TMCO1 Calcium load-activated calcium channel, Bos taurus

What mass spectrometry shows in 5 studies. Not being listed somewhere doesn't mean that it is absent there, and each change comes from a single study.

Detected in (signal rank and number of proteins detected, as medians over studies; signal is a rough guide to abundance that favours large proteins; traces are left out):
- myoblasts	no. 370 of 4800 (1 study)
- granulosa cells	no. 710 of 4100 (1 study)
- soft palate epithelial cells (Bos taurus with Foot-and-mouth disease virus)	no. 610 of 2400 (1 study)
- kidney	no. 2500 of 5200 (1 study)
- rumen epithelium	no. 2000 of 3000 (1 study)